## TMX1 Thioredoxin-related transmembrane protein 1, Homo sapiens [Q9H3N1] (entries 1 to 276 of 1107)

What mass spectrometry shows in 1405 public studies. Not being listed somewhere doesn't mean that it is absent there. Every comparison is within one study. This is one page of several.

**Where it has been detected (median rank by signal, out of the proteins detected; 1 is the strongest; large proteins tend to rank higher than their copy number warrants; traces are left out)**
patient-derived glioblastoma cells	rank 140 of 4100 (1 study)
DU145 cells	rank 230 of 6200 (2 studies, 220 to 240)
Flp-In T-REx 293 cells	rank 280 of 8300 (1 study)
gingival epithelial cells	rank 110 of 1100 (1 study)
PEO1 cells	rank 290 of 6300 (1 study)
CD4+ CAR-T cells	rank 280 of 5100 (1 study)
CD8+ CAR-T cells	rank 310 of 6400 (1 study)
OMM2.3 cells	rank 250 of 3300 (1 study)
LX-2 cells	rank 370 of 7300 (2 studies, 210 to 530)
MFM223 and MDA-MB-231 cells	rank 360 of 6900 (1 study)
telencephalic organoids	rank 340 of 5900 (1 study)
H441 cells	rank 400 of 7600 (3 studies, 280 to 580)
PC-3 cells	rank 370 of 6400 (9 studies, middle half 340 to 480)
SK-MEL-2 cells	rank 380 of 6600 (1 study)
neural stem cells	rank 430 of 8400 (2 studies, 260 to 600)
1411H cells	rank 220 of 2100 (1 study)
NCI-H2030 cells	rank 370 of 5600 (2 studies, 350 to 380)
NUGC-4 cells	rank 240 of 2300 (1 study)
OV231 cells	rank 420 of 7200 (1 study)
proximal tubular epithelial cells	rank 420 of 6400 (1 study)
CHP-212 cells	rank 230 of 1900 (1 study)
SCC-25 cells	rank 300 of 3300 (1 study)
PSN1 cells	rank 520 of 8900 (1 study)
ABC-1 cells	rank 320 of 3300 (1 study)
neuroepithelial stem cells	rank 320 of 3200 (1 study)
leukemic stem/progenitor cells	rank 500 of 7800 (1 study)
bone marrow	rank 350 of 3800 (2 studies, 220 to 480)
KCNR cells	rank 530 of 8700 (1 study)
Mast97 cells	rank 530 of 8700 (1 study)
mobilized peripheral blood CD34+ cells	rank 530 of 8300 (1 study)
placenta barrier model	rank 490 of 7000 (1 study)
prostate cancer cells	rank 400 of 4500 (4 studies, 350 to 850)
NCI-H23 cells	rank 430 of 5400 (2 studies, 260 to 610)
GSC456 glioblastoma stem cells	rank 500 of 7000 (1 study)
cholangiocytes	rank 530 of 7500 (1 study)
RMG-1 cells	rank 310 of 2500 (1 study)
HFE145 cells	rank 300 of 2400 (1 study)
Calu-3 cells	rank 530 of 7400 (2 studies, 380 to 680)
SQ20B cells	rank 350 of 3200 (1 study)
HSMM-C3 cells	rank 400 of 4100 (1 study)
Huh7 cells (Homo sapiens with MERS coronavirus)	rank 520 of 6900 (1 study)
HL-60 cells	rank 460 of 5400 (5 studies, 300 to 1100)
AML blasts	rank 480 of 5800 (2 studies, 120 to 830)
LPS141 cells	rank 510 of 6600 (1 study)
Merkel cell carcinoma xenograft tumor (Homo sapiens with Mus musculus)	rank 650 of 11000 (1 study)
KM12SM cells	rank 520 of 6700 (1 study)
blood	rank 370 of 3400 (1 study)
pelvis	rank 480 of 5400 (1 study)
NCI-H660 cells	rank 630 of 9500 (1 study)
MOLM-13 cells	rank 500 of 5800 (3 studies, 270 to 810)
neural progenitor cells	rank 530 of 6500 (4 studies, 360 to 1200)
pluripotent stem cells	rank 500 of 5600 (1 study)
MAST109 cells	rank 630 of 8700 (1 study)
differentiated neurons	rank 380 of 3200 (1 study)
lymphoma cell lines	rank 650 of 9100 (1 study)
peripheral blood mononuclear cells	rank 540 of 5900 (5 studies, 390 to 850)
trophectoderm-like cells	rank 650 of 8600 (1 study)
MV4-11 cells	rank 560 of 6300 (6 studies, 410 to 1300)
KG-1a cells	rank 540 of 6000 (1 study)
RCC4 cells	rank 560 of 6300 (1 study)
EA.hy926 cells	rank 630 of 7900 (2 studies, 290 to 960)
MM6 cells	rank 550 of 5900 (1 study)
JSQ-3 cells	rank 410 of 3300 (1 study)
occipital artery	rank 470 of 4200 (1 study)
T cells	rank 460 of 4000 (7 studies, 340 to 780)
1321N1 cells	rank 750 of 11000 (1 study)
HLE-B3 cells	rank 500 of 4600 (1 study)
HCC38 cells	rank 230 of 960 (1 study)
OVCAR-3 cells	rank 640 of 7300 (3 studies, 520 to 1300)
KM12C cells	rank 620 of 6800 (1 study)
HSC-6 cells	rank 430 of 3200 (1 study)
SF188 cells	rank 400 of 2800 (1 study)
OVCAR-8 cells	rank 590 of 6000 (3 studies, 480 to 1400)
BLM cells	rank 670 of 7700 (1 study)
SK-MEL-147 cells	rank 690 of 8000 (1 study)
microglia	rank 660 of 7200 (1 study)
macrophages	rank 470 of 3600 (2 studies, 260 to 680)
HAP1 cells	rank 650 of 7000 (12 studies, middle half 350 to 980)
vertebra	rank 600 of 5700 (1 study)
SCC61 cells	rank 460 of 3300 (1 study)
RD cells	rank 700 of 7700 (2 studies, 630 to 780)
OCI-AML2 cells	rank 580 of 5200 (2 studies, 380 to 780)
ME-1 cells	rank 610 of 5800 (1 study)
RH36 cells	rank 530 of 4300 (1 study)
prostate tumor orthograft (Homo sapiens with Mus musculus)	rank 440 of 3000 (1 study)
SU.86.86 cells	rank 730 of 7900 (1 study)
temporal artery	rank 530 of 4200 (1 study)
AML cells	rank 620 of 5800 (4 studies, 230 to 2600)
SCC13 cells	rank 540 of 4400 (1 study)
SaOS-2 cells	rank 610 of 5400 (2 studies, 570 to 640)
iPSC-derived dopaminergic neurons	rank 770 of 8800 (1 study)
amniotic fluid cells	rank 430 of 2700 (1 study)
osteosarcoma cells	rank 700 of 7100 (1 study)
MKN45 cells	rank 410 of 2400 (1 study)
JHOC-5 cells	rank 690 of 6900 (2 studies, 610 to 760)
Mono-Mac-6 cells	rank 640 of 6000 (1 study)
AC16 cells	rank 670 of 6500 (2 studies, 620 to 720)
hTERT-BJ-5ta fibroblasts	rank 400 of 2300 (1 study)
HEK293T cells (Homo sapiens with Severe acute respiratory syndrome coronavirus 2)	rank 610 of 5200 (1 study)
Kasumi-1 cells	rank 610 of 5200 (2 studies, 440 to 780)
pericytes (Homo sapiens with Severe acute respiratory syndrome coronavirus 2)	rank 680 of 6500 (1 study)
CuFi-5 cells	rank 510 of 3700 (1 study)
KYSE-270 cells	rank 770 of 8300 (1 study)
Huh7 cells	rank 720 of 7000 (12 studies, middle half 620 to 810)
low-density neutrophils	rank 490 of 3200 (1 study)
valve interstitial cells	rank 760 of 7600 (1 study)
EGI-1 cells	rank 660 of 5800 (1 study)
kidney tubules	rank 610 of 5000 (1 study)
A1847 cells	rank 580 of 4400 (1 study)
prostate cancer organoids	rank 740 of 7100 (1 study)
cultured cancer cells	rank 800 of 8300 (1 study)
HEK293A cells	rank 580 of 4400 (1 study)
pelvis bone marrow	rank 660 of 5500 (1 study)
double-positive cells	rank 670 of 5800 (1 study)
embryo	rank 310 of 1200 (1 study)
Hs 578T cells	rank 670 of 5800 (1 study)
N/TERT-1 keratinocytes	rank 740 of 6900 (1 study)
mature monocyte-derived dendritic cells (Homo sapiens with human herpesvirus 2)	rank 550 of 3800 (1 study)
NT2 cells	rank 700 of 6100 (2 studies, 440 to 960)
embryonic stem cells	rank 760 of 7100 (6 studies, 340 to 3600)
2-cell embryo	rank 700 of 6100 (1 study)
peripheral blood leukemia cells	rank 680 of 5600 (3 studies, 670 to 780)
HEK293 Flp-In cells	rank 840 of 8400 (1 study)
LGG275 astrocytoma cells	rank 660 of 5300 (1 study)
HEL cells	rank 680 of 5500 (1 study)
tumor pericytes	rank 680 of 5600 (1 study)
liver metastasis	rank 780 of 7000 (1 study)
HT-29 cells	rank 810 of 7500 (5 studies, 600 to 1300)
skin-derived mast cells	rank 600 of 4100 (1 study)
MEG-01 cells	rank 800 of 7300 (2 studies, 690 to 910)
glioma stem cells	rank 790 of 7000 (3 studies, 670 to 840)
ventricular zone	rank 480 of 2600 (1 study)
AGS cells	rank 680 of 5300 (3 studies, 460 to 730)
OMM2.5 cells	rank 550 of 3400 (1 study)
intermediate monocytes	rank 600 of 4100 (1 study)
SW480 cells	rank 760 of 6500 (9 studies, middle half 620 to 960)
ML-2 cells	rank 720 of 5800 (1 study)
monocyte-derived mature dendritic cells (Homo sapiens with Human alphaherpesvirus 2)	rank 590 of 3900 (1 study)
induced pluripotent stem cells	rank 790 of 7000 (20 studies, middle half 600 to 980)
iPSC-derived cardiac cells	rank 790 of 6800 (1 study)
lung adenocarcinoma cells	rank 720 of 5600 (3 studies, 470 to 940)
Ishikawa cells	rank 700 of 5400 (2 studies, 450 to 950)
WaGa cells (Homo sapiens with Merkel cell polyomavirus)	rank 620 of 4200 (1 study)
ChiPS4 cells	rank 600 of 3900 (1 study)
exocrine pancreas	rank 740 of 5800 (2 studies, 450 to 1000)
A431 cells	rank 770 of 6200 (4 studies, 190 to 1500)
Panc 10.05 cells	rank 720 of 5500 (1 study)
MKL-1 cells (Homo sapiens with Merkel cell polyomavirus)	rank 610 of 3900 (1 study)
colon goblet cells	rank 810 of 6800 (1 study)
PLB-985 cells	rank 760 of 5900 (1 study)
SUP-T1 cells	rank 510 of 2700 (2 studies, 400 to 620)
TT cells	rank 880 of 8100 (1 study)
T-REx-293 cells	rank 830 of 7100 (2 studies, 560 to 1100)
astrocytes	rank 620 of 4000 (3 studies, 570 to 730)
Jurkat cells	rank 760 of 5900 (18 studies, middle half 500 to 1000)
SNU-C5 cells (Homo sapiens with Escherichia coli)	rank 940 of 9100 (1 study)
BE(2)-C cells	rank 730 of 5400 (2 studies, 470 to 990)
KM12L4a cells	rank 740 of 5600 (1 study)
monocyte-derived mature dendritic cells	rank 620 of 3900 (1 study)
pericytes (Homo sapiens with Human immunodeficiency virus 1 with Severe acute respiratory syndrome coronavirus 2)	rank 800 of 6500 (1 study)
melanoma tumor	rank 520 of 2700 (1 study)
pancreatic cancer cells	rank 790 of 6300 (3 studies, 500 to 800)
chronic lymphocytic leukemia cells	rank 620 of 3800 (3 studies, 400 to 920)
THP-1 cells (Homo sapiens with Mycobacterium marinum)	rank 560 of 3100 (1 study)
BT40 cells	rank 690 of 4600 (1 study)
T24 cells	rank 760 of 5700 (3 studies, 750 to 950)
iPSC-derived cardiomyocyte differentiation culture	rank 670 of 4400 (1 study)
QBI-293 cells	rank 840 of 7000 (1 study)
U251 cells	rank 740 of 5400 (3 studies, 430 to 1100)
A2780 cells	rank 870 of 7300 (3 studies, 490 to 2800)
PeTa cells	rank 610 of 3700 (1 study)
mature monocyte-derived dendritic cells	rank 620 of 3800 (1 study)
mammary xenograft tumor (Homo sapiens with Mus musculus)	rank 920 of 8100 (1 study)
giant cell tumor of bone cells	rank 850 of 7000 (1 study)
SK-N-BE(2) cells	rank 820 of 6600 (2 studies, 670 to 970)
NB4 cells	rank 710 of 4900 (2 studies, 560 to 860)
platelets	rank 570 of 3100 (7 studies, 380 to 2000)
ERα-CALUX cells	rank 700 of 4700 (1 study)
BEAS-2B cells	rank 510 of 2500 (3 studies, 500 to 530)
monocyte-derived macrophages	rank 670 of 4300 (9 studies, middle half 590 to 1200)
SK-MEL-28 cells	rank 860 of 7000 (2 studies, 800 to 910)
brain microvascular endothelial cells	rank 720 of 4900 (5 studies, 670 to 1000)
MCF7 cells	rank 660 of 4100 (36 studies, middle half 530 to 990)
CD4+ T cells	rank 740 of 5200 (4 studies, 190 to 880)
A549-ACE2 cells (Homo sapiens with Severe acute respiratory syndrome-related coronavirus)	rank 780 of 5700 (1 study)
HT-1080 cells	rank 740 of 5000 (5 studies, 480 to 810)
liver sinusoidal endothelial cells	rank 860 of 6800 (1 study)
iPSC-derived midbrain progenitor cells	rank 850 of 6700 (1 study)
LS1034 cells	rank 930 of 7900 (1 study)
gastric cancer cell lines	rank 900 of 7500 (1 study)
astrocytes (Homo sapiens with Severe acute respiratory syndrome coronavirus 2)	rank 780 of 5600 (1 study)
Calu-3 cells (Homo sapiens with Severe acute respiratory syndrome coronavirus 2)	rank 900 of 7400 (4 studies, 580 to 2000)
granulosa cells	rank 660 of 4000 (4 studies, 280 to 910)
HMy2.C1R cells	rank 920 of 7700 (1 study)
astrocytes (Homo sapiens with Human immunodeficiency virus 1 with Severe acute respiratory syndrome coronavirus 2)	rank 780 of 5600 (1 study)
LUHMES cells	rank 720 of 4700 (2 studies, 630 to 820)
RKO cells	rank 770 of 5200 (9 studies, middle half 710 to 1300)
LN-18 cells	rank 500 of 2300 (1 study)
THP-1 cells	rank 700 of 4400 (20 studies, middle half 580 to 860)
iPSC-derived retinal pigment epithelium	rank 920 of 7600 (1 study)
LOUCY cells	rank 640 of 3600 (1 study)
SNU-C5 cells	rank 950 of 8000 (1 study)
BPH1 cells	rank 420 of 1600 (1 study)
medulloblastoma tumor	rank 970 of 8300 (1 study)
monocyte-derived mature dendritic cells (Homo sapiens with Human alphaherpesvirus 1)	rank 670 of 3900 (1 study)
HFF-1 cells (Homo sapiens with Human betaherpesvirus 5)	rank 760 of 5100 (1 study)
KG-1 cells	rank 830 of 6000 (1 study)
A549 cells (Homo sapiens with Influenza A virus)	rank 900 of 7100 (4 studies, 750 to 1100)
Panc-1 cells	rank 820 of 5900 (7 studies, 410 to 1400)
peripheral blood leukocytes	rank 690 of 4100 (1 study)
iPSC-derived neurons	rank 890 of 6800 (6 studies, 490 to 1700)
HEK293 cells	rank 810 of 5500 (51 studies, middle half 600 to 1100)
adipose tissue mast cells	rank 600 of 3000 (1 study)
pancreatic ductal adenocarcinoma xenograft (Homo sapiens with Mus musculus)	rank 580 of 2800 (1 study)
SET-2 cells	rank 850 of 5900 (1 study)
monocytes	rank 590 of 2900 (4 studies, 370 to 830)
OECM-1 cells	rank 900 of 6700 (1 study)
differentiated neural progenitor cells	rank 850 of 5900 (1 study)
HaCaT cells	rank 770 of 4900 (6 studies, 230 to 1400)
neurons	rank 840 of 5800 (1 study)
143B cells	rank 740 of 4500 (1 study)
oral squamous cell carcinoma	rank 750 of 4600 (1 study)
HepG2 cells	rank 850 of 5800 (21 studies, middle half 680 to 1100)
SW620 cells	rank 790 of 5000 (6 studies, 540 to 1200)
A375R cells	rank 840 of 5600 (1 study)
gingival fibroblasts (Homo sapiens with Human alphaherpesvirus 1)	rank 800 of 5200 (1 study)
IGROV1 cells	rank 800 of 5200 (1 study)
jejunal enterocytes	rank 880 of 6200 (1 study)
ReN-derived astrocytes	rank 540 of 2300 (1 study)
neutrophils	rank 600 of 2900 (5 studies, 490 to 1700)
293T cells	rank 830 of 5400 (2 studies, 700 to 950)
CD4+CCR6+ T cells	rank 800 of 5000 (1 study)
vertebra bone marrow	rank 840 of 5400 (1 study)
HMEC-1 cells	rank 660 of 3300 (1 study)
SD-1 cells	rank 860 of 5700 (1 study)
3D bone model	rank 660 of 3300 (1 study)
A549 cells	rank 900 of 6200 (31 studies, middle half 710 to 1200)
LS180 cells	rank 1200 of 11000 (1 study)
mature monocyte-derived dendritic cells (Homo sapiens with human herpesvirus 1)	rank 700 of 3800 (1 study)
articular chondrocytes	rank 980 of 7200 (1 study)
peripheral blood AML blasts	rank 850 of 5500 (1 study)
jejunal enteroids	rank 940 of 6700 (1 study)
DLD-1 cells	rank 750 of 4200 (8 studies, middle half 640 to 860)
SK-N-BE(2)-C cells	rank 800 of 4700 (1 study)
293T cells (Homo sapiens with Severe acute respiratory syndrome coronavirus 2)	rank 1000 of 7600 (1 study)
craniopharyngioma	rank 700 of 3600 (1 study)
skin mast cells	rank 630 of 2900 (1 study)
NCI-H1975 cells	rank 870 of 5500 (2 studies, 730 to 1000)
BT-20 cells	rank 920 of 6000 (2 studies, 880 to 950)
HEK293T cells	rank 870 of 5400 (43 studies, middle half 650 to 1200)
H1299 cells	rank 1000 of 7300 (3 studies, 540 to 1000)
DKFZ-BT66 cells	rank 900 of 5700 (1 study)
monocytes (Homo sapiens with Zika virus)	rank 630 of 2800 (1 study)
iPSC-derived astrocytes	rank 980 of 6800 (4 studies, 870 to 1000)
glioblastoma stem cells	rank 640 of 2900 (2 studies, 440 to 850)
DAOY cells	rank 910 of 5900 (2 studies, 620 to 1200)
EOL-1 cells	rank 910 of 5900 (1 study)
iPSC-derived macrophages	rank 800 of 4500 (4 studies, 320 to 900)
synovial membrane	rank 1000 of 7000 (1 study)
dermal fibroblasts	rank 880 of 5300 (10 studies, middle half 790 to 1000)
CD34+ bone marrow cells	rank 770 of 4100 (1 study)
fibroblasts	rank 910 of 5700 (6 studies, 410 to 3000)
pericytes	rank 970 of 6500 (1 study)
PEER cells	rank 700 of 3400 (1 study)
WM239A cells	rank 1000 of 7200 (1 study)
colorectal adenoma	rank 870 of 5200 (2 studies, 700 to 1000)
HPNE cells	rank 850 of 4900 (1 study)
patient-derived tumoroids	rank 990 of 6600 (1 study)
MDA-MB-231-LM2 cells	rank 910 of 5600 (1 study)
intracellular in epithelial cells (Pseudomonas aeruginosa with Homo sapiens)	rank 790 of 4200 (1 study)
A673 cells	rank 940 of 5900 (2 studies, 680 to 1200)
blood neutrophils	rank 720 of 3500 (10 studies, middle half 570 to 860)
Huh7 cells (Homo sapiens with SARS coronavirus)	rank 980 of 6500 (1 study)
VL-17A cells	rank 960 of 6100 (1 study)
brain organoids (Homo sapiens with Oropouche virus)	rank 890 of 5200 (1 study)
iPSC-derived microglia	rank 850 of 4800 (4 studies, 750 to 1200)